# Rattus norvegicus Cytochrome P450 4V2 (Cyp4v2) [A2RRT9]

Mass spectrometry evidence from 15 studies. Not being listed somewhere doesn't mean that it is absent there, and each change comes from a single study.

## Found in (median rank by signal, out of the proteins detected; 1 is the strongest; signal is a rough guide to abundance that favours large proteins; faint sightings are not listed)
• liver: #1400 of 3300 (12 studies, middle half 1200 to 1600)

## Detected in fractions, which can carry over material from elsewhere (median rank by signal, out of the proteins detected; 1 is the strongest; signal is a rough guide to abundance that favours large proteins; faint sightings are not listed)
• liver, microsomes: #1100 of 5400 (1 study)

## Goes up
• NHE6 knockout vs wild type, in hippocampus of 8.5-month-old male rats: 1.3x (n=7)

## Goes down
• palmitate 0.4 mM (24 h) vs untreated, in rat INS-1E insulinoma cells: 2.2x (n=2)

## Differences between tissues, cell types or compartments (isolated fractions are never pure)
• liver vs brain, in Rattus norvegicus: quantified only in liver (n=8, technical repeats)